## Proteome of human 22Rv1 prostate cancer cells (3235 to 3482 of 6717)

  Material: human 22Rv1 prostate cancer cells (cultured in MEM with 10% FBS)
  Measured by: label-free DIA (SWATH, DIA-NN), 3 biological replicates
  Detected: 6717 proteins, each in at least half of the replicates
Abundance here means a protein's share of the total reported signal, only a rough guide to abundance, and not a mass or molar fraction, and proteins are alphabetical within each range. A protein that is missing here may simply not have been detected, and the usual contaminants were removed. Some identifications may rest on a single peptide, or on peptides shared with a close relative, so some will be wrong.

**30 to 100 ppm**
gene	protein
AASS	Alpha-aminoadipic semialdehyde synthase, mitochondrial
ABHD12	Lysophosphatidylserine lipase ABHD12
ACP2	Lysosomal acid phosphatase
ACP3	Prostatic acid phosphatase
ADAM15	Disintegrin and metalloproteinase domain-containing protein 15
AGO3	Protein argonaute-3
AKAP1	A-kinase anchor protein 1, mitochondrial
AKR1C2	Aldo-keto reductase family 1 member C2
ALAD	Delta-aminolevulinic acid dehydratase
APPL2	DCC-interacting protein 13-beta
ASF1B	Histone chaperone ASF1B
ATP2C1	Calcium-transporting ATPase type 2C member 1
ATP6AP2	Renin receptor
ATPAF2	ATP synthase mitochondrial F1 complex assembly factor 2
ATXN7L3B	Ataxin-7-like protein 3B
BCS1L	Mitochondrial chaperone BCS1
BNIP1	Vesicle transport protein SEC20
BRD4	Bromodomain-containing protein 4
C5orf22	UPF0489 protein C5orf22
CAAP1	Caspase activity and apoptosis inhibitor 1
CAPN7	Calpain-7
CASKIN2	Caskin-2
CASP6	Caspase-6
CC2D1A	Coiled-coil and C2 domain-containing protein 1A
CCDC134	Coiled-coil domain-containing protein 134
CCDC22	Coiled-coil domain-containing protein 22
CCND1	G1/S-specific cyclin-D1
CDC23	Cell division cycle protein 23 homolog
CEBPB	CCAAT/enhancer-binding protein beta
CGN	Cingulin
CHD8	Chromodomain-helicase-DNA-binding protein 8
CHP1	Calcineurin B homologous protein 1
CLIC3	Chloride intracellular channel protein 3
CLMN	Calmin
CLP1	Polyribonucleotide 5'-hydroxyl-kinase Clp1
CLPTM1	Putative lipid scramblase CLPTM1
CLU	Clusterin
CNOT10	CCR4-NOT transcription complex subunit 10
COG1	Conserved oligomeric Golgi complex subunit 1
COPG2	Coatomer subunit gamma-2
CPNE7	Copine-7
CTSH	Pro-cathepsin H
CWC27	Spliceosome-associated protein CWC27 homolog
CZIB	CXXC motif containing zinc binding protein
D2HGDH	D-2-hydroxyglutarate dehydrogenase, mitochondrial
DCTD	Deoxycytidylate deaminase
DDX51	ATP-dependent RNA helicase DDX51
DESI1	Desumoylating isopeptidase 1
DHX40	Probable ATP-dependent RNA helicase DHX40
DLGAP5	Disks large-associated protein 5
DNAAF10	Dynein axonemal assembly factor 10
DNAJB6	DnaJ homolog subfamily B member 6
DNAJC17	DnaJ homolog subfamily C member 17
DOCK1	Dedicator of cytokinesis protein 1
DPH5	Diphthine methyl ester synthase
EEF1AKMT4	EEF1A lysine methyltransferase 4
EIF2AK2	Interferon-induced, double-stranded RNA-activated protein kinase
EIF4G3	Eukaryotic translation initiation factor 4 gamma 3
EPS15	Epidermal growth factor receptor substrate 15
ERBIN	Erbin
ERGIC3	Endoplasmic reticulum-Golgi intermediate compartment protein 3
ESRP2	Epithelial splicing regulatory protein 2
FHIT	Bis(5'-adenosyl)-triphosphatase
FLOT1	Flotillin-1
FTSJ3	pre-rRNA 2'-O-ribose RNA methyltransferase FTSJ3
FUCA2	Plasma alpha-L-fucosidase
GABARAP	Gamma-aminobutyric acid receptor-associated protein
GALNT3	Polypeptide N-acetylgalactosaminyltransferase 3
GCC1	GRIP and coiled-coil domain-containing protein 1
GCC2	GRIP and coiled-coil domain-containing protein 2
GLT8D1	Glycosyltransferase 8 domain-containing protein 1
GLYATL1	Glycine N-acyltransferase-like protein 1
GOLGA7	Golgin subfamily A member 7
GOSR1	Golgi SNAP receptor complex member 1
GSK3A	Glycogen synthase kinase-3 alpha
GSTCD	Glutathione S-transferase C-terminal domain-containing protein
GTF2E1	General transcription factor IIE subunit 1
HEATR3	HEAT repeat-containing protein 3
HMGN1	Non-histone chromosomal protein HMG-14
HOGA1	4-hydroxy-2-oxoglutarate aldolase, mitochondrial
IGFBP2	Insulin-like growth factor-binding protein 2
ILK	Scaffold protein ILK
INTS1	Integrator complex subunit 1
INTS10	Integrator complex subunit 10
INTS13	Integrator complex subunit 13
INTS5	Integrator complex subunit 5
IRAK4	Interleukin-1 receptor-associated kinase 4
ISCA2	Iron-sulfur cluster assembly 2 homolog, mitochondrial
ISY1	Pre-mRNA-splicing factor ISY1 homolog
ITGAV	Integrin alpha-V
KASH5	Protein KASH5
KATNA1	Katanin p60 ATPase-containing subunit A1
KGD4	Alpha-ketoglutarate dehydrogenase component 4
KIAA1143	Uncharacterized protein KIAA1143
KLK3	Prostate-specific antigen
L1RE1	LINE-1 retrotransposable element ORF1 protein
LAD1	Ladinin-1
LCLAT1	Lysocardiolipin acyltransferase 1
LIMD1	LIM domain-containing protein 1
LMAN2L	VIP36-like protein
LRPAP1	Alpha-2-macroglobulin receptor-associated protein
LZTFL1	Leucine zipper transcription factor-like protein 1
MAD1L1	Mitotic spindle assembly checkpoint protein MAD1
MAN1B1	Endoplasmic reticulum mannosyl-oligosaccharide 1,2-alpha-mannosidase
MAN2B1	Lysosomal alpha-mannosidase
MANBA	Beta-mannosidase
MARK2	Serine/threonine-protein kinase MARK2
MDC1	Mediator of DNA damage checkpoint protein 1
METTL16	RNA N(6)-adenosine-methyltransferase METTL16
METTL3	N(6)-adenosine-methyltransferase catalytic subunit METTL3
MKI67	Proliferation marker protein Ki-67
MMGT1	ER membrane protein complex subunit 5
MMS19	MMS19 nucleotide excision repair protein homolog
MPC2	Mitochondrial pyruvate carrier 2
MPHOSPH6	M-phase phosphoprotein 6
MPI	Mannose-6-phosphate isomerase
MPRIP	Myosin phosphatase Rho-interacting protein
MRM2	rRNA methyltransferase 2, mitochondrial
MTERF1	Transcription termination factor 1, mitochondrial
MTRES1	Mitochondrial transcription rescue factor 1
MYO19	Unconventional myosin-XIX
NAA20	N-alpha-acetyltransferase 20
NAAA	N-acylethanolamine-hydrolyzing acid amidase
NCAPH	Condensin complex subunit 2
NCEH1	Neutral cholesterol ester hydrolase 1
NDUFB6	NADH dehydrogenase [ubiquinone] 1 beta subcomplex subunit 6
NF1	Neurofibromin
NLE1	Notchless protein homolog 1
NLRX1	NLR family member X1
NMNAT1	Nicotinamide/nicotinic acid mononucleotide adenylyltransferase 1
NOC4L	Nucleolar complex protein 4 homolog
NPEPL1	Probable aminopeptidase NPEPL1
NRF1	Nuclear respiratory factor 1
NTHL1	Endonuclease III-like protein 1
NUBPL	Iron-sulfur cluster transfer protein NUBPL
NUP214	Nuclear pore complex protein Nup214
NUP58	Nucleoporin p58/p45
NXF2	Nuclear RNA export factor 2
OCIAD2	OCIA domain-containing protein 2
ODR4	Protein odr-4 homolog
OGFR	Opioid growth factor receptor
PAAF1	Proteasomal ATPase-associated factor 1
PANK4	4'-phosphopantetheine phosphatase
PCID2	PCI domain-containing protein 2
PES1	Pescadillo homolog
PEX1	Peroxisomal ATPase PEX1
PEX16	Peroxisomal membrane protein PEX16
PHKA1	Phosphorylase b kinase regulatory subunit alpha, skeletal muscle isoform
PHYH	Phytanoyl-CoA dioxygenase, peroxisomal
PIH1D1	PIH1 domain-containing protein 1
PKN2	Serine/threonine-protein kinase N2
PLEKHA6	Pleckstrin homology domain-containing family A member 6
POGLUT1	Protein O-glucosyltransferase 1
POLR1F	DNA-directed RNA polymerase I subunit RPA43
POLR2C	DNA-directed RNA polymerase II subunit RPB3
POLR2I	DNA-directed RNA polymerase II subunit RPB9
POLR3B	DNA-directed RNA polymerase III subunit RPC2
POLR3E	DNA-directed RNA polymerase III subunit RPC5
POLRMT	DNA-directed RNA polymerase, mitochondrial
POP4	Ribonuclease P protein subunit p29
PPIL4	Peptidyl-prolyl cis-trans isomerase-like 4
PPOX	Protoporphyrinogen oxidase
PPP1R21	Protein phosphatase 1 regulatory subunit 21
PPP2CA	Serine/threonine-protein phosphatase 2A catalytic subunit alpha isoform
PRMT3	Protein arginine N-methyltransferase 3
PRPF38B	Pre-mRNA-splicing factor 38B
PSEN1	Presenilin-1
PSIP1	PC4 and SFRS1-interacting protein
PTGR3	Prostaglandin reductase 3
PTPN2	Tyrosine-protein phosphatase non-receptor type 2
PVR	Poliovirus receptor
RAB22A	Ras-related protein Rab-22A
RAE1	mRNA export factor RAE1
RALGAPB	Ral GTPase-activating protein subunit beta
RALGPS2	Ras-specific guanine nucleotide-releasing factor RalGPS2
RCL1	RNA 3'-terminal phosphate cyclase-like protein
RCN2	Reticulocalbin-2
RFK	Riboflavin kinase
RGPD3	RanBP2-like and GRIP domain-containing protein 3
RLIG1	RNA ligase 1
RNASEH2C	Ribonuclease H2 subunit C
RNF114	E3 ubiquitin-protein ligase RNF114
RPAIN	RPA-interacting protein
RWDD1	RWD domain-containing protein 1
SAP30BP	SAP30-binding protein
SEPTIN5	Septin-5
SETD3	Actin-histidine N-methyltransferase
SFXN4	Sideroflexin-4
SLC25A17	Peroxisomal membrane protein PMP34
SLC25A19	Mitochondrial thiamine pyrophosphate carrier
SLC33A1	Acetyl-coenzyme A transporter 1
SLC35F6	Solute carrier family 35 member F6
SLC44A1	Choline transporter-like protein 1
SLMAP	Sarcolemmal membrane-associated protein
SMDT1	Essential MCU regulator, mitochondrial
SMPD4	Sphingomyelin phosphodiesterase 4
SMYD5	Protein-lysine N-trimethyltransferase SMYD5
SNF8	Vacuolar-sorting protein SNF8
SPATA20	Spermatogenesis-associated protein 20
SPCS1	Signal peptidase complex subunit 1
SRP19	Signal recognition particle 19 kDa protein
STARD7	StAR-related lipid transfer protein 7, mitochondrial
STK26	Serine/threonine-protein kinase 26
STX7	Syntaxin-7
STX8	Syntaxin-8
SV2A	Synaptic vesicle glycoprotein 2A
TAMM41	Phosphatidate cytidylyltransferase, mitochondrial
TAX1BP1	Tax1-binding protein 1
TBC1D23	TBC1 domain family member 23
TBC1D24	TBC1 domain family member 24
TBCE	Tubulin-specific chaperone E
TBCEL	Tubulin-specific chaperone cofactor E-like protein
TBL2	Transducin beta-like protein 2
TBL3	Transducin beta-like protein 3
TBPL1	TATA box-binding protein-like 1
TBX3	T-box transcription factor TBX3
TMC4	Voltage-gated chloride channel TMC4
TMEM115	Transmembrane protein 115
TMEM223	Transmembrane protein 223
TMEM68	DGAT1/2-independent enzyme synthesizing storage lipids
TOR1A	Torsin-1A
TOR1B	Torsin-1B
TPM2	Tropomyosin beta chain
TRAPPC2L	Trafficking protein particle complex subunit 2-like protein
TRIM24	Transcription intermediary factor 1-alpha
TRIM33	E3 ubiquitin-protein ligase TRIM33
TRMT1L	tRNA (guanine(27)-N(2))-dimethyltransferase
TRRAP	Transformation/transcription domain-associated protein
UBR1	E3 ubiquitin-protein ligase UBR1
UBXN4	UBX domain-containing protein 4
UBXN6	UBX domain-containing protein 6
USP19	Ubiquitin carboxyl-terminal hydrolase 19
UTP14A	U3 small nucleolar RNA-associated protein 14 homolog A
UTRN	Utrophin
WASHC4	WASH complex subunit 4
WDR11	WD repeat-containing protein 11
WDR48	WD repeat-containing protein 48
WDR70	WD repeat-containing protein 70
XPO6	Exportin-6
XRN1	5'-3' exoribonuclease 1
YEATS2	YEATS domain-containing protein 2
YOD1	Ubiquitin thioesterase OTU1
YTHDC2	3'-5' RNA helicase YTHDC2
YTHDF2	YTH domain-containing family protein 2
ZMYM2	Zinc finger MYM-type protein 2
ZNF24	Zinc finger protein 24
ZNF592	Zinc finger protein 592
ZNF598	E3 ubiquitin-protein ligase ZNF598